== Mus musculus Crp, C-reactive protein ==

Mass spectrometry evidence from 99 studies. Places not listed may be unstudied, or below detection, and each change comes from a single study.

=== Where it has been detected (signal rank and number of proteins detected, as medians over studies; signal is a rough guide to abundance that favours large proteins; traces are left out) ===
- blood plasma (Mus musculus with Candida albicans): rank 39 of 450 (1 study)
- ascites: rank 100 of 1500 (2 studies, 58 to 140)
- blood plasma: rank 130 of 450 (18 studies, middle half 110 to 160)
- blood serum: rank 130 of 430 (6 studies, 100 to 170)
- afferent mesenteric lymph: rank 120 of 330 (1 study)
- synovial fluid: rank 320 of 2000 (1 study)
- efferent mesenteric lymph: rank 140 of 350 (1 study)
- MIN6 cells: rank 740 of 8300 (1 study)
- urine: rank 420 of 1300 (2 studies, 240 to 610)
- cerebrospinal fluid: rank 690 of 1800 (5 studies, 150 to 1100)
- bronchoalveolar lavage fluid: rank 930 of 1900 (2 studies, 200 to 1700)
- bloodstream-form parasites (Trypanosoma brucei brucei with Mus musculus): rank 2200 of 5300 (1 study)
- adipose tissue: rank 2700 of 6500 (1 study)
- visceral adipose tissue: rank 3300 of 8700 (1 study)
- brown adipose tissue: rank 3000 of 6300 (2 studies, 3000 to 3100)
- lung: rank 3800 of 9100 (3 studies, 1200 to 5800)
- liver: rank 3200 of 5800 (32 studies, middle half 2500 to 3600)
- subcutaneous adipose tissue: rank 3900 of 8700 (1 study)
- kidney: rank 3400 of 6400 (2 studies)
- neuroblastoma tumor: rank 4300 of 8200 (2 studies, 3200 to 5400)
- paw skin: rank 4100 of 6900 (2 studies, 3100 to 5100)
- hippocampus: rank 4200 of 7300 (1 study)
- ovary: rank 3900 of 5900 (1 study)
- subcutaneous white adipose tissue: rank 4400 of 6900 (2 studies, 4000 to 4700)
- heart: rank 4200 of 6000 (1 study)
- colon: rank 5200 of 8800 (3 studies, 4500 to 5800)
- thoracic aorta: rank 5300 of 7900 (1 study)

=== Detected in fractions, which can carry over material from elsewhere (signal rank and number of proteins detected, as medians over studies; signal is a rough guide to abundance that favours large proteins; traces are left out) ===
- reprogrammed hepatocytes, culture medium: rank 91 of 1700 (1 study)
- blood serum, HDL: rank 140 of 610 (1 study)
- blood serum, depleted of abundant proteins: rank 180 of 760 (4 studies, 130 to 230)
- primary hepatocytes, culture medium: rank 360 of 2900 (1 study)
- 8661 pancreatic cancer cells, culture medium: rank 740 of 2600 (1 study)

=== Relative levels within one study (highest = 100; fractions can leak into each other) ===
- liver 100, lung 49
- paw skin 100, dorsal root ganglion 23

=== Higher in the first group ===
- high-fat diet vs normal chow diet — aorta arch of adult male Ldlr-/- mice — 3.2× (n=5)
- 5 days after Trypanosoma brucei brucei infection vs before infection, in haptoglobin-knockout mice — blood plasma of haptoglobin-knockout mice — 2× (n=4)
- cold (5 °C) vs thermoneutral (30 °C), 3 weeks — small-protein-enriched blood plasma of male C57BL/6J mice — 1.6× (n=8)
- malaria-associated ARDS at 7 days post-infection vs uninfected control — serum of adult male DBA/2 mice — 2.2× (n=4)
- malaria-associated ARDS at 7 days post-infection vs uninfected control — TCA/acetone-precipitated serum of adult male DBA/2 mice — 2.1× (n=4)
- H. pylori gavage (4 weeks) vs water gavage — serum of mice — 2.2× (n=6)
- adenine-induced chronic kidney disease vs control diet, both vehicle-treated — tibial bone marrow of adult male C57BL/6JCrl mice — 2.1× (n=5)
- LPS (48 h) vs unchallenged, wild type mice — bronchoalveolar lavage fluid of mice — 2×
- LPS (48 h) vs unchallenged, mannose receptor knockout mice — bronchoalveolar lavage fluid of mice — 2.2×
- pexidartinib (PLX3397) microglia depletion vs untreated control — cerebrospinal fluid of 3-month-old C57BL/6J mice — 1.8× (n=9)
- ischemia-reperfusion injury vs sham, both on control diet — kidney of male mice — 2.7× (n=3)
- ischemia-reperfusion injury vs sham, both on methionine-deprived diet — kidney of male mice — 2.1× (n=3)
- DEN-induced tumor vs saline-treated liver — mitochondria isolated from liver of adult C3H/HeJ mice — 2.4× (n=8)
- DEN-induced tumor vs nontumor tissue of DEN-treated mice — mitochondria isolated from liver of adult C3H/HeJ mice — 2.2× (n=9)
- CDAHFD vs regular chow — liver of mice — 2.5× (n=6)
- C26 tumour-bearing cachexia vs PBS control, both vehicle-treated — liver of adult male CD2F1 mice — 1.8× (n=4)
- bleomycin-induced fibrosis at day 28 vs healthy day 0 — lung tissue of mice — 2× (n=4)
- cerulein-induced acute pancreatitis vs sham — pancreas of mice — 5.4× (n=6)
- Pkp2 conditional knockout vs control — right ventricle of mice — 1.5× (n=5)
- proximal tubule megalin deletion vs Cre-negative control, before cardiac arrest and CPR — 24 h urine collections from adult LRP2(fl/fl);apoE-Cre mice — 5.3× (n=2)

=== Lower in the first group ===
- Candida albicans infection vs naive, in TCRα-deficient mice — blood plasma of TCRα-deficient mice — 1.6× (n=6)
- yeast infection (72 h) vs naive, in TCRα-knockout mice — blood plasma of 8-week-old TCRα-knockout mice — 1.6× (n=6)
- Lrrc58 siRNA B vs scramble siRNA — primary hepatocytes isolated from mouse liver, cultured — 1.6× (n=5)
- CGI-58 ASO vs control ASO, both on CDAHFD — liver of mice fed a choline-deficient, L-amino acid-defined, high-fat diet — 1.6× (n=6)
- hepatocyte Tsc1 knockout with RagA GTP vs wild type — livers of adult female mice after 24 h fasting — 1.5× (n=4)
- liver-specific Lonp1 knockout vs wild type — liver of mice — 3.3× (n=3)